Homo sapiens TRIM10, Tripartite motif-containing protein 10

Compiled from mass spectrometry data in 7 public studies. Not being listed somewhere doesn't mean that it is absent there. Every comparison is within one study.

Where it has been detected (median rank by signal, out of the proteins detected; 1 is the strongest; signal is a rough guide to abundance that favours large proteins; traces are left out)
bone marrow reticulocytes [#470 of 1700 (1 study)]
vertebra bone marrow [#1100 of 5400 (1 study)]
reticulocytes [#590 of 1200 (1 study)]
iPSC-derived neural stem cells (Homo sapiens with Zika virus) [#740 of 1500 (1 study)]
pelvis bone marrow [#1500 of 5500 (1 study)]
pelvis [#1600 of 5400 (1 study)]
iPSC-derived neural stem cells (Homo sapiens with Dengue virus) [#900 of 1500 (1 study)]
iPSC-derived neural stem cells [#900 of 1500 (1 study)]
skull [#1900 of 5100 (1 study)]
vertebra [#2300 of 5700 (1 study)]
skull bone marrow [#2200 of 4300 (1 study)]
blood [#2000 of 3400 (1 study)]

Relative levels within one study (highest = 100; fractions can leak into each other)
bone marrow reticulocytes 100, reticulocytes 34

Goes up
bone marrow (immature) reticulocytes vs circulating reticulocytes, in human bone marrow reticulocytes vs human circulating reticulocytes isolated from peripheral blood: 2.8-fold (n=4)
late basophilic stage vs proerythroblast/early basophilic stage, in FACS-sorted erythroid cells from in vitro differentiation of human CD34+ hematopoietic stem and progenitor cells: 3.6-fold (n=4)
polychromatophilic stage vs late basophilic stage, in FACS-sorted erythroid cells from in vitro differentiation of human CD34+ hematopoietic stem and progenitor cells: 2.9-fold (n=4)
orthochromatic stage vs polychromatophilic stage, in FACS-sorted erythroid cells from in vitro differentiation of human CD34+ hematopoietic stem and progenitor cells: 1.5-fold (n=4)
day 11 vs day 7 of culture, in human hematopoietic stem cells cultured ex vivo: quantified only in Day 11 (n=4)

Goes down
iPSC 201B7 vs parental dermal fibroblasts, in human induced pluripotent stem cells 201B7 vs human dermal fibroblasts HDF1388 in culture: quantified only in Fibroblasts (n=3)

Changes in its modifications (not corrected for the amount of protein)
S273 phosphorylation (Q9UDY6): orthochromatic stage vs polychromatophilic stage, in FACS-sorted erythroid cells from in vitro differentiation of human CD34+ hematopoietic stem and progenitor cells: 1.9-fold higher (n=4)